**Rattus norvegicus Cd81 (CD81 antigen)**

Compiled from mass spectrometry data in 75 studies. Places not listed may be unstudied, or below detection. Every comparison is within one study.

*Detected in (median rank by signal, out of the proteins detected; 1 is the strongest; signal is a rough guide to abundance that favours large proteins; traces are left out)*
cerebral cortex  #64 of 3900 (1 study)
bone marrow mesenchymal stromal cells  #110 of 7300 (1 study)
trigeminal ganglion  #110 of 4800 (1 study)
spinal cord  #130 of 4900 (3 studies, 85 to 190)
spinal dorsal horn  #130 of 1700 (1 study)
atrial cardiomyocytes  #350 of 4400 (1 study)
hippocampus  #620 of 4000 (8 studies, middle half 450 to 1100)
astrocytes  #490 of 2200 (2 studies, 330 to 640)
brain  #560 of 2800 (5 studies, 450 to 620)
neocortex  #650 of 3300 (1 study)
submandibular gland  #820 of 4700 (1 study)
INS-1E cells  #960 of 6300 (2 studies, 640 to 1300)
cardiac fibroblasts  #640 of 2800 (1 study)
cultured neuronal cells  #970 of 6300 (1 study)
cochlea  #560 of 2000 (1 study)
colon  #560 of 1800 (1 study)
glomerulus  #1100 of 6200 (1 study)
left atrium  #1100 of 5600 (1 study)
medial amygdala  #1000 of 4500 (1 study)
heart  #1000 of 4200 (5 studies, 840 to 2200)
left ventricle  #1200 of 5400 (1 study)
lateral septum  #1000 of 3800 (1 study)
right ventricle  #1200 of 5300 (1 study)
primary hepatocytes  #790 of 2200 (1 study)
right atrium  #1300 of 5700 (1 study)
retina  #470 of 690 (1 study)
heart ventricle  #840 of 2100 (1 study)
cortical neurons  #1100 of 3300 (2 studies, 810 to 1400)
PC12 cells  #1200 of 3700 (2 studies, 500 to 1900)
liver  #1300 of 3900 (6 studies, 850 to 2500)
heart left ventricle  #1300 of 3300 (3 studies, 630 to 1500)
oligodendrocyte precursor cells  #1400 of 3400 (1 study)
neurointermediate lobe of pituitary  #2100 of 7400 (2 studies, 2000 to 2100)
frontal cortex  #1800 of 5800 (2 studies, 1400 to 2300)
lung  #2200 of 7600 (2 studies, 2100 to 2200)
kidney  #2100 of 6200 (4 studies, 1600 to 4100)
kidney tubules  #2300 of 5900 (1 study)
testis  #1600 of 2800 (1 study)
INS-1 cells  #2200 of 5000 (1 study)
INS-1 832/13 cells  #1800 of 3200 (1 study)
cardiomyocytes  #2200 of 4200 (2 studies, 920 to 3400)
NR8383 cells  #2700 of 6000 (1 study)
cerebellar white matter  #2500 of 4900 (1 study)

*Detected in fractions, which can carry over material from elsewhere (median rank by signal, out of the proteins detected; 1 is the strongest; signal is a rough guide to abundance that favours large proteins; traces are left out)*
C6 cells, extracellular vesicles  #23 of 140 (1 study)
INS-1E cells, membranes  #500 of 9300 (1 study)
cultured neuronal cells, culture medium  #300 of 2900 (1 study)
brain, synaptic vesicles  #320 of 3200 (1 study)
striatum, membranes  #320 of 2400 (1 study)
liver, microsomes  #540 of 5400 (1 study)
hippocampus, synaptoneurosomes  #640 of 3800 (1 study)
hippocampus, synaptosomes  #570 of 2100 (1 study)
INS-1E cells, nucleus  #1200 of 9300 (1 study)
frontal cortex, synaptosomes  #2000 of 6700 (1 study)

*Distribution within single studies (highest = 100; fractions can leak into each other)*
kidney 100, lung 67, testis 16
brain 100, kidney 19, liver 19, testis 10
microvascular fragment spheroids 100, angiotumoroids 51, tumor cell spheroids 36
fractions of INS-1E cells: membranes 100, whole 66, nucleus 38, cytoplasm 11

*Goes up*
secreted proteins in the culture medium of rat PC12 cells | VAMP7 knockout vs wild type | 3.5x (n=3)

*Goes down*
angiotumoroids of primary rat breast tumor cells co-cultured with adipose-derived microvascular fragments in low-attachment culture vs spheroids of rat adipose-derived microvascular fragments grown in low-attachment culture | angiotumoroid (tumor cells plus microvascular fragments) vs microvascular fragment spheroid | 1.9x (n=4)
colon tissue of rats | TNBS-induced ulcerative colitis vs untreated control | 1.7x (n=3)
cultured cortical neurons of rat | Staufen2 knockdown vs control shRNA | 1.5x (n=4)
liver of adult female Wistar rats | pregnancy (day 18 of gestation) vs non-pregnant | 1.6x (n=7)

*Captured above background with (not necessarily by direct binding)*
streptavidin pull-downs of pacSph-labelled sphingolipid-protein complexes from Sgpl1-knockout rat Ins1E cells | UV crosslinking vs no UV, after pacSph labelling | 5.8x (n=4, technical repeats)

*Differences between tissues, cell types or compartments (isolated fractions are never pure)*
Rattus norvegicus | brain vs liver | 4.9x higher (n=3)
Rattus norvegicus | C6 glioma cells vs astrocytes | 1.9x lower (n=11)
Rattus norvegicus INS-1E cells | cytoplasm vs total lysate | 8x lower (n=3)
Rattus norvegicus INS-1E cells | nucleus vs total lysate | 1.6x lower (n=3)
Rattus norvegicus | tubules vs glomeruli, after ex vivo perifusion | 4.3x lower (n=3)
Rattus norvegicus | lung vs kidney | 1.5x lower (n=4)
Rattus norvegicus | testis vs kidney | 5.3x lower (n=4)